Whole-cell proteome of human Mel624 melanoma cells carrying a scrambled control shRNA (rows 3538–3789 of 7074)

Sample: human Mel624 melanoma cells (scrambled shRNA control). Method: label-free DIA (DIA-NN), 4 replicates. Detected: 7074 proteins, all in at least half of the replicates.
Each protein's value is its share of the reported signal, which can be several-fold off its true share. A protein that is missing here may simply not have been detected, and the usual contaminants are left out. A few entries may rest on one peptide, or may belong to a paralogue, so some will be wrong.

TRMT1L (tRNA (guanine(27)-N(2))-dimethyltransferase): 19 ppm; SMURF1 (E3 ubiquitin-protein ligase SMURF1): 19 ppm; JUP/CTNNB1 (Junction plakoglobin): 19 ppm; NOB1 (RNA-binding protein NOB1): 19 ppm; HSCB (Iron-sulfur cluster co-chaperone protein HscB): 19 ppm; PPP1R18 (Phostensin): 19 ppm; ZYX (Zyxin): 19 ppm; WNK1 (Serine/threonine-protein kinase WNK1): 19 ppm; LPP (Lipoma-preferred partner): 19 ppm; BID (BH3-interacting domain death agonist): 19 ppm; CDK5 (Cyclin-dependent kinase 5): 19 ppm; GRID2IP (Delphilin): 19 ppm, seen in 3 of 4; SEPTIN10 (Septin-10): 19 ppm; RAB11FIP1 (Rab11 family-interacting protein 1): 19 ppm; MSRB2 (Methionine-R-sulfoxide reductase B2, mitochondrial): 19 ppm; SARM1 (NAD(+) hydrolase SARM1): 19 ppm; GLUD2 (Glutamate dehydrogenase 2, mitochondrial): 19 ppm; EIF2AK2 (Interferon-induced, double-stranded RNA-activated protein kinase): 19 ppm; NUBP1 (Cytosolic Fe-S cluster assembly factor NUBP1): 18 ppm; DERA (Deoxyribose-phosphate aldolase): 18 ppm; AAK1 (AP2-associated protein kinase 1): 18 ppm; UBL3 (Ubiquitin-like protein 3): 18 ppm; KIF2A (Kinesin-like protein KIF2A): 18 ppm; FLVCR1 (Choline/ethanolamine transporter FLVCR1): 18 ppm; ZNF281 (Zinc finger protein 281): 18 ppm; CIR1 (Corepressor interacting with RBPJ 1): 18 ppm; IGF2BP1 (Insulin-like growth factor 2 mRNA-binding protein 1): 18 ppm.
NCK1 (SH2/SH3 adapter protein NCK1): 18 ppm; COPS8 (COP9 signalosome complex subunit 8): 18 ppm; YKT6 (Synaptobrevin homolog YKT6): 18 ppm; RTN4R (Reticulon-4 receptor): 18 ppm; CHD6 (Chromodomain-helicase-DNA-binding protein 6): 18 ppm; HSPA12A (Heat shock 70 kDa protein 12A): 18 ppm; NFIC (Nuclear factor 1 C-type): 18 ppm; SLC45A2 (Membrane-associated transporter protein): 18 ppm; UBE2E1 (Ubiquitin-conjugating enzyme E2 E1): 18 ppm; COQ3 (Ubiquinone biosynthesis O-methyltransferase, mitochondrial): 18 ppm; ENPP1 (Ectonucleotide pyrophosphatase/phosphodiesterase family member 1): 18 ppm; EML4 (Echinoderm microtubule-associated protein-like 4): 18 ppm; EML2 (Echinoderm microtubule-associated protein-like 2): 18 ppm; FLYWCH1/FLYWCH2 (FLYWCH-type zinc finger-containing protein 1): 18 ppm; THOC7 (THO complex subunit 7): 18 ppm; C1orf198 (Uncharacterized protein C1orf198): 18 ppm; SHMT1 (Serine hydroxymethyltransferase, cytosolic): 18 ppm; AEBP1 (Adipocyte enhancer-binding protein 1): 18 ppm; ARID4B (AT-rich interactive domain-containing protein 4B): 18 ppm; PPME1 (Protein phosphatase methylesterase 1): 18 ppm; SLC30A9 (Proton-coupled zinc antiporter SLC30A9, mitochondrial): 18 ppm; SLK (STE20-like serine/threonine-protein kinase): 18 ppm; SHKBP1 (SH3KBP1-binding protein 1): 18 ppm; TRIO (Triple functional domain protein): 18 ppm; ACP2 (Lysosomal acid phosphatase): 18 ppm; EMC3 (ER membrane protein complex subunit 3): 18 ppm; SSX2IP (Afadin- and alpha-actinin-binding protein): 18 ppm, seen in 3 of 4.
MSL1 (Male-specific lethal 1 homolog): 18 ppm; ARMC8 (Armadillo repeat-containing protein 8): 18 ppm; MEN1 (Menin): 18 ppm; EIF2D (Eukaryotic translation initiation factor 2D): 18 ppm; ADGRE5 (Adhesion G protein-coupled receptor E5): 18 ppm; ABI1 (Abl interactor 1): 18 ppm; NAGLU (Alpha-N-acetylglucosaminidase): 18 ppm; ZNF316 (Zinc finger protein 316): 18 ppm; ZNF516 (Zinc finger protein 516): 18 ppm; TRMT5 (tRNA (guanine(37)-N(1))-methyltransferase): 18 ppm; NDUFAF5 (Arginine-hydroxylase NDUFAF5, mitochondrial): 18 ppm; SINHCAF (SIN3-HDAC complex-associated factor): 18 ppm; FTO (Alpha-ketoglutarate-dependent dioxygenase FTO): 18 ppm; ABI2 (Abl interactor 2): 18 ppm; CYFIP1 (Cytoplasmic FMR1-interacting protein 1): 18 ppm; SIL1 (Nucleotide exchange factor SIL1): 18 ppm; SERPINE2 (Glia-derived nexin): 18 ppm; UBLCP1 (Ubiquitin-like domain-containing CTD phosphatase 1): 18 ppm; AFDN (Afadin): 18 ppm; PCYT1A (Choline-phosphate cytidylyltransferase A): 18 ppm; CKS2 (Cyclin-dependent kinases regulatory subunit 2): 18 ppm; THOC6 (THO complex subunit 6): 18 ppm; C8orf82 (UPF0598 protein C8orf82): 18 ppm; NUDCD3 (NudC domain-containing protein 3): 18 ppm; ALG9 (Alpha-1,2-mannosyltransferase ALG9): 18 ppm; NBN (Nibrin): 18 ppm; MGST1 (Microsomal glutathione S-transferase 1): 18 ppm.
ZNF800 (Zinc finger protein 800): 18 ppm; HACL1 (2-hydroxyacyl-CoA lyase 1): 18 ppm; PGM2 (Phosphopentomutase): 18 ppm; ALDH5A1 (Succinate-semialdehyde dehydrogenase, mitochondrial): 18 ppm; AGO2 (Protein argonaute-2): 18 ppm; HMOX1 (Heme oxygenase 1): 18 ppm; TLE1/TLE3 (Transducin-like enhancer protein 1): 18 ppm; URB2 (Unhealthy ribosome biogenesis protein 2 homolog): 18 ppm; TRUB1 (Pseudouridylate synthase TRUB1): 18 ppm; TFCP2 (Alpha-globin transcription factor CP2): 18 ppm; CD40 (Tumor necrosis factor receptor superfamily member 5): 18 ppm; NAP1L5 (Nucleosome assembly protein 1-like 5): 18 ppm; SUGP1 (SURP and G-patch domain-containing protein 1): 18 ppm; SLC33A1 (Acetyl-coenzyme A transporter 1): 18 ppm; POLR2G (DNA-directed RNA polymerase II subunit RPB7): 18 ppm; THOP1 (Thimet oligopeptidase): 18 ppm; ARF6 (ADP-ribosylation factor 6): 18 ppm; ICMT (Protein-S-isoprenylcysteine O-methyltransferase): 18 ppm; RNF149 (E3 ubiquitin-protein ligase RNF149): 18 ppm; MED14 (Mediator of RNA polymerase II transcription subunit 14): 18 ppm; KIF13B (Kinesin-like protein KIF13B): 18 ppm; LRWD1 (Leucine-rich repeat and WD repeat-containing protein 1): 18 ppm; SLC16A10 (Monocarboxylate transporter 10): 18 ppm; ZBTB38 (Zinc finger and BTB domain-containing protein 38): 18 ppm; PDZD8 (PDZ domain-containing protein 8): 18 ppm; MIA2/CTAGE1 (Melanoma inhibitory activity protein 2): 18 ppm; TUBA8 (Tubulin alpha-8 chain): 18 ppm.
MPV17 (Mitochondrial inner membrane protein Mpv17): 18 ppm; RNASEH2C (Ribonuclease H2 subunit C): 18 ppm; SH3BP4 (SH3 domain-binding protein 4): 18 ppm; PBX2 (Pre-B-cell leukemia transcription factor 2): 18 ppm; CEP170 (Centrosomal protein of 170 kDa): 18 ppm; SLC25A32 (Solute carrier family 25 member 32): 18 ppm; MCOLN1 (Mucolipin-1): 18 ppm; WDR75 (WD repeat-containing protein 75): 18 ppm; BCAT2 (Branched-chain-amino-acid aminotransferase, mitochondrial): 18 ppm; TCIRG1 (V-type proton ATPase 116 kDa subunit a 3): 18 ppm; AGPAT5 (1-acyl-sn-glycerol-3-phosphate acyltransferase epsilon): 18 ppm; ABCF3 (ATP-binding cassette sub-family F member 3): 18 ppm; SDE2 (Splicing regulator SDE2): 18 ppm; RP2 (Protein XRP2): 18 ppm; RAB20 (Ras-related protein Rab-20): 18 ppm; CHRAC1 (Chromatin accessibility complex protein 1): 18 ppm; IMPDH1 (Inosine-5'-monophosphate dehydrogenase 1): 18 ppm; APOD (Apolipoprotein D): 17 ppm; RPUSD3 (Mitochondrial mRNA pseudouridine synthase RPUSD3): 17 ppm; OXLD1 (Oxidoreductase-like domain-containing protein 1): 17 ppm; ZNF609 (Zinc finger protein 609): 17 ppm; TKFC (Triokinase/FMN cyclase): 17 ppm; GAA (Lysosomal alpha-glucosidase): 17 ppm; KDSR (3-ketodihydrosphingosine reductase): 17 ppm; RO60 (RNA-binding protein RO60): 17 ppm; ACOX1 (Peroxisomal acyl-coenzyme A oxidase 1): 17 ppm; ILK (Scaffold protein ILK): 17 ppm.
ACP5 (Tartrate-resistant acid phosphatase type 5): 17 ppm; RPIA (Ribose-5-phosphate isomerase): 17 ppm; PLEKHO2 (Pleckstrin homology domain-containing family O member 2): 17 ppm; FSTL1 (Follistatin-related protein 1): 17 ppm; WBP2 (WW domain-binding protein 2): 17 ppm; CCNT2 (Cyclin-T2): 17 ppm; CHD8 (Chromodomain-helicase-DNA-binding protein 8): 17 ppm; DYNLL2 (Dynein light chain 2, cytoplasmic): 17 ppm; STAT1 (Signal transducer and activator of transcription 1-alpha/beta): 17 ppm; PTRHD1 (Putative peptidyl-tRNA hydrolase PTRHD1): 17 ppm; MAZ/VEZF1/PATZ1 (Myc-associated zinc finger protein): 17 ppm; SMC5 (Structural maintenance of chromosomes protein 5): 17 ppm; TASP1 (Threonine aspartase 1): 17 ppm; GTF2A2 (Transcription initiation factor IIA subunit 2): 17 ppm; ANLN (Anillin): 17 ppm; TRIM56 (E3 ubiquitin-protein ligase TRIM56): 17 ppm; TRUB2 (Pseudouridylate synthase TRUB2, mitochondrial): 17 ppm; DCLK1 (Serine/threonine-protein kinase DCLK1): 17 ppm; MCC (Colorectal mutant cancer protein): 17 ppm; COPS2 (COP9 signalosome complex subunit 2): 17 ppm; ELAC2 (Zinc phosphodiesterase ELAC protein 2): 17 ppm; EIF4E2 (Eukaryotic translation initiation factor 4E type 2): 17 ppm; NKAP (NF-kappa-B-activating protein): 17 ppm; INS-IGF2/INS (Insulin, isoform 2): 17 ppm; CADM4 (Cell adhesion molecule 4): 17 ppm; SLC6A15 (Sodium-dependent neutral amino acid transporter B(0)AT2): 17 ppm; TIGAR (Fructose-2,6-bisphosphatase TIGAR): 17 ppm.
CASP3 (Caspase-3): 17 ppm; PTRH1 (Peptidyl-tRNA hydrolase): 17 ppm; MAP1S (Microtubule-associated protein 1S): 17 ppm; NME4 (Nucleoside diphosphate kinase, mitochondrial): 17 ppm; EIF2B5 (Translation initiation factor eIF2B subunit epsilon): 17 ppm; HAT1 (Histone acetyltransferase type B catalytic subunit): 17 ppm; DNAAF5 (Dynein axonemal assembly factor 5): 17 ppm; PTPRS (Receptor-type tyrosine-protein phosphatase S): 17 ppm; UBE2S (Ubiquitin-conjugating enzyme E2 S): 17 ppm; HMGB3 (High mobility group protein B3): 17 ppm; SORBS1 (Sorbin and SH3 domain-containing protein 1): 17 ppm; CUSTOS (Protein CUSTOS): 17 ppm; GOLGA7 (Golgin subfamily A member 7): 17 ppm; CSNK1D/CSNK1E (Casein kinase I isoform delta): 17 ppm; COQ8A (Atypical kinase COQ8A, mitochondrial): 17 ppm; DCTN6 (Dynactin subunit 6): 17 ppm; PPWD1 (Peptidylprolyl isomerase domain and WD repeat-containing protein 1): 17 ppm; ZNF346 (Zinc finger protein 346): 17 ppm; SPTLC2 (Serine palmitoyltransferase 2): 17 ppm; NAA15 (N-alpha-acetyltransferase 15, NatA auxiliary subunit): 17 ppm; CHTF18 (Chromosome transmission fidelity protein 18 homolog): 17 ppm; MTERF3 (Transcription termination factor 3, mitochondrial): 17 ppm; GAREM2 (GRB2-associated and regulator of MAPK protein 2): 17 ppm; PREP (Prolyl endopeptidase): 17 ppm; DMAC2 (Distal membrane-arm assembly complex protein 2): 17 ppm; GCC2 (GRIP and coiled-coil domain-containing protein 2): 17 ppm; VPS18 (Vacuolar protein sorting-associated protein 18 homolog): 17 ppm.
SDR39U1 (Epimerase family protein SDR39U1): 17 ppm; TBC1D4 (TBC1 domain family member 4): 17 ppm; THUMPD1 (THUMP domain-containing protein 1): 17 ppm; BRD8 (Bromodomain-containing protein 8): 17 ppm; TNFRSF10B (Tumor necrosis factor receptor superfamily member 10B): 17 ppm; PPP6R1 (Serine/threonine-protein phosphatase 6 regulatory subunit 1): 17 ppm; BAIAP2 (BAR/IMD domain-containing adapter protein 2): 17 ppm; ANXA4 (Annexin A4): 17 ppm; COX7B (Cytochrome c oxidase subunit 7B, mitochondrial): 17 ppm; ZNF787 (Zinc finger protein 787): 17 ppm; CEBPZOS (Protein CEBPZOS): 17 ppm; YIPF3 (Protein YIPF3): 17 ppm; PCF11 (Pre-mRNA cleavage complex 2 protein Pcf11): 17 ppm; TMEM161B (Transmembrane protein 161B): 17 ppm; MGRN1 (E3 ubiquitin-protein ligase MGRN1): 17 ppm; PLD1 (Phospholipase D1): 17 ppm; TMTC2 (Protein O-mannosyl-transferase TMTC2): 17 ppm; PUS1 (Pseudouridylate synthase 1 homolog): 17 ppm; WASL (Actin nucleation-promoting factor WASL): 17 ppm; GTF2H1 (General transcription factor IIH subunit 1): 17 ppm; TRMT1 (tRNA (guanine(26)-N(2))-dimethyltransferase): 17 ppm; FNTB (Protein farnesyltransferase subunit beta): 17 ppm; RSRC1 (Serine/Arginine-related protein 53): 17 ppm; STX10 (Syntaxin-10): 17 ppm; ZFC3H1 (Zinc finger C3H1 domain-containing protein): 17 ppm; FKBP15 (FK506-binding protein 15): 16 ppm; ATP11A (Phospholipid-transporting ATPase IH): 16 ppm.
DUSP11 (RNA/RNP complex-1-interacting phosphatase): 16 ppm; GSK3A/GSK3B (Glycogen synthase kinase-3 alpha): 16 ppm; TCF12 (Transcription factor 12): 16 ppm; DNAJC9 (DnaJ homolog subfamily C member 9): 16 ppm; PPIC (Peptidyl-prolyl cis-trans isomerase C): 16 ppm; CENPA (Histone H3-like centromeric protein A): 16 ppm; GGT7 (Glutathione hydrolase 7): 16 ppm; YIPF6 (Protein YIPF6): 16 ppm; TRAK2 (Trafficking kinesin-binding protein 2): 16 ppm; RNF39 (RING finger protein 39): 16 ppm; MICALL1 (MICAL-like protein 1): 16 ppm; MYCBP2 (E3 ubiquitin-protein ligase MYCBP2): 16 ppm; BRMS1 (Breast cancer metastasis-suppressor 1): 16 ppm; LZTS2/LZTS1 (Leucine zipper putative tumor suppressor 2): 16 ppm; ANGPTL2 (Angiopoietin-related protein 2): 16 ppm; NAPRT (Nicotinate phosphoribosyltransferase): 16 ppm; POU3F2/POU3F1 (POU domain, class 3, transcription factor 2): 16 ppm; BDH2 (Dehydrogenase/reductase SDR family member 6): 16 ppm; CNN2 (Calponin-2): 16 ppm; CRYAB (Alpha-crystallin B chain): 16 ppm; RAB3GAP2 (Rab3 GTPase-activating protein non-catalytic subunit): 16 ppm; DAAM1 (Disheveled-associated activator of morphogenesis 1): 16 ppm; KIF23 (Kinesin-like protein KIF23): 16 ppm; STX18 (Syntaxin-18): 16 ppm; DHX38 (Pre-mRNA-splicing factor ATP-dependent RNA helicase PRP16): 16 ppm; B4GALT1 (Beta-1,4-galactosyltransferase 1): 16 ppm; PROS1 (Vitamin K-dependent protein S): 16 ppm.
POLG2 (DNA polymerase subunit gamma-2): 16 ppm; DCUN1D1 (DCN1-like protein 1): 16 ppm; SLC4A1AP (Kanadaptin): 16 ppm; COASY (Bifunctional coenzyme A synthase): 16 ppm; TNS3/TNS1 (Tensin-3): 16 ppm; UTP25 (U3 small nucleolar RNA-associated protein 25 homolog): 16 ppm; UGDH (UDP-glucose 6-dehydrogenase): 16 ppm; PSMB3 (Proteasome subunit beta type-3): 16 ppm; GM2A (Ganglioside GM2 activator): 16 ppm.